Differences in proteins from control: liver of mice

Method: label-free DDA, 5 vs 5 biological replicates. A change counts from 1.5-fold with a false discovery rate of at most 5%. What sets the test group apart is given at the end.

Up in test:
Apoa5: 4.9×, 5/5 agree; Serpina3n: 3.9×, 5/5 agree; Isyna1: 3.2×, 5/5 agree; Pxmp4: 2.9×, 5/5 agree; Cyp4a14: 2.9×, 5/5 agree; Cbr1: 2.8×, 5/5 agree; Col4a1: 2.8×, 5/5 agree; Plscr1: 2.6×, 5/5 agree; Pck1: 2.6×, 5/5 agree.
Arg1: 2.5×, 5/5 agree; Col13a1: 2.4×, 5/5 agree; Herpud1: 2.3×, 5/5 agree; Egfr: 2.3×, 5/5 agree; C1qb: 2.3×, 5/5 agree; Rbpms: 2.3×, 5/5 agree; Birc6: 2.2×, 5/5 agree; Tceal5: 2.2×, 5/5 agree; Nid2: 2.2×, 5/5 agree.
Hrg: 2.1×, 5/5 agree; Thrap3: 2.1×, 5/5 agree; Prdx3: 1.9×, 5/5 agree; Ddx39a: 1.9×, 5/5 agree; Rbp4: 1.9×, 5/5 agree; Mapre1: 1.9×, 5/5 agree; Rnpep: 1.9×, 5/5 agree; Acox1: 1.9×, 5/5 agree; Slc10a1: 1.8×, 5/5 agree.
Gstt3: 1.8×, 5/5 agree; Tmco1: 1.8×, 5/5 agree; Gpc3: 1.8×, 5/5 agree; Gstp1: 1.8×, 5/5 agree; Sorbs3: 1.8×, 5/5 agree; Fech: 1.7×, 5/5 agree; Tmed5: 1.7×, 5/5 agree; Mat1a: 1.6×, 5/5 agree; Dusp3: 1.6×, 5/5 agree.
Got1: 1.6×, 5/5 agree; Dcps: 1.5×, 5/5 agree.

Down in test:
Serpina7: 9.6×, 4/5 agree; Slc17a2: 8×, 5/5 agree; Cdo1: 7.4×, 5/5 agree; Ca3: 5.1×, 5/5 agree; Abhd2: 4.6×, 5/5 agree; Ca5a: 4.4×, 5/5 agree; Tmem86b: 3.5×, 5/5 agree; Gamt: 3.4×, 5/5 agree; Ttr: 3.4×, 5/5 agree; Selenbp2: 3.3×, 5/5 agree; Cyp3a16: 3.3×, 5/5 agree; Fads1: 3.2×, 5/5 agree; Rdh5: 3×, 5/5 agree; Cyp2c23: 2.9×, 5/5 agree; Coq8a: 2.9×, 5/5 agree; Acaa1b: 2.8×, 5/5 agree; Ces1e: 2.7×, 5/5 agree; Khk: 2.6×, 5/5 agree; Ces3a: 2.6×, 5/5 agree; Pcna: 2.6×, 5/5 agree; Bhmt: 2.5×, 5/5 agree; Glul: 2.5×, 5/5 agree; Hao2: 2.5×, 5/5 agree.
Cdk1: 2.5×, 4/4 agree; Stat1: 2.4×, 5/5 agree; Phyh: 2.3×, 5/5 agree; Cda: 2.3×, 5/5 agree; Stmn1: 2.1×, 5/5 agree; Ugt3a2: 2.1×, 5/5 agree; Serpinh1: 2.1×, 5/5 agree; Cyp8b1: 2.1×, 5/5 agree; Slc44a3: 2.1×, 4/4 agree; Igf2r: 2.1×, 5/5 agree; Slc1a4: 2×, 5/5 agree; Shmt1: 2×, 5/5 agree; Fam107b: 2×, 5/5 agree; Lancl2: 2×, 5/5 agree; Mbl2: 2×, 5/5 agree; Marcks: 2×, 5/5 agree; Prdx6: 2×, 5/5 agree; Lrpap1: 2×, 5/5 agree; Slc2a9: 2×, 5/5 agree; Serpind1: 1.9×, 5/5 agree; Suox: 1.9×, 5/5 agree; Dpys: 1.9×, 5/5 agree; Psmb9: 1.9×, 5/5 agree.
Xpnpep1: 1.9×, 5/5 agree; Hsd3b3: 1.9×, 5/5 agree; Mcm7: 1.9×, 5/5 agree; Aarsd1: 1.8×, 5/5 agree; Fam234a: 1.8×, 5/5 agree; Rbp1: 1.8×, 5/5 agree; Agpat2: 1.8×, 5/5 agree; Fabp2: 1.8×, 5/5 agree; Abhd6: 1.8×, 5/5 agree; Idnk: 1.8×, 5/5 agree; Pex5: 1.8×, 5/5 agree; Jpt2: 1.7×, 5/5 agree; Gulo: 1.7×, 5/5 agree; Top2a: 1.7×, 5/5 agree; Phyhd1: 1.7×, 5/5 agree; Gsta4: 1.7×, 5/5 agree; Akr1d1: 1.7×, 5/5 agree; Amt: 1.7×, 5/5 agree; Aspa: 1.7×, 5/5 agree; Slc26a1: 1.7×, 5/5 agree; Uqcc4: 1.7×, 5/5 agree; Eif3k: 1.7×, 5/5 agree; Hsd17b2: 1.6×, 5/5 agree.
Dhfr: 1.6×, 5/5 agree; Rad23a: 1.6×, 5/5 agree; Sardh: 1.6×, 5/5 agree; Dmgdh: 1.6×, 5/5 agree; Hagh: 1.6×, 5/5 agree; Fmo5: 1.6×, 5/5 agree; Tm7sf2: 1.6×, 5/5 agree; Ndrg2: 1.6×, 5/5 agree; Metap2: 1.6×, 5/5 agree; Carhsp1: 1.6×, 5/5 agree; Pdzk1: 1.5×, 5/5 agree; Tpmt: 1.5×, 5/5 agree; Mthfd1: 1.5×, 5/5 agree.

The two groups: Suox knockout vs wild type. Suox encodes sulfite oxidase, a molybdenum cofactor–dependent mitochondrial enzyme that oxidizes sulfite to sulfate in the final step of cysteine catabolism. In this CRISPR-made full-body knockout, sulfite, S-sulfocysteine and thiosulfate build up, and homozygous mice grow poorly and die at around ten days of age. Whole livers from knockout and wild-type animals were compared by label-free proteomics.

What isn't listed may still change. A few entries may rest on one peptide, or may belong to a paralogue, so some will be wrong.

Cysteine dioxygenase (Cdo1), the first enzyme of oxidative cysteine breakdown, is among the most strongly reduced proteins. Higher levels of the acute-phase inhibitor Serpina3n, together with Pck1, Cyp4a14, Acox1 and Apoa5, point to stress and a fasting-like, lipid-oxidation program. Lower levels of the proliferation markers Pcna, Cdk1 and stathmin also fit this picture. Some of these changes may therefore be secondary effects of the animals' severe illness and stunted growth, not direct effects of losing the enzyme.